## EIF5, Eukaryotic translation initiation factor 5, Canis lupus

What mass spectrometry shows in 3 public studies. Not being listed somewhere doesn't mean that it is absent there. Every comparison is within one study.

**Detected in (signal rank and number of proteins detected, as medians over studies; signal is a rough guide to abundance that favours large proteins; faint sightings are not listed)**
SI-6 cells (Canis lupus familiaris with Influenza A virus); #360 of 1300 (1 study)
endothelial colony-forming cells; #900 of 7200 (1 study)
MDCK cells (Canis lupus familiaris with Influenza A virus); #460 of 1300 (1 study)

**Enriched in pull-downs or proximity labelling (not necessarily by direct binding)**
BirA*-Afadin fusions vs BirA* alone — streptavidin pull-downs of biotinylated proteins from MDCK T23 cells — 3.5x (n=2)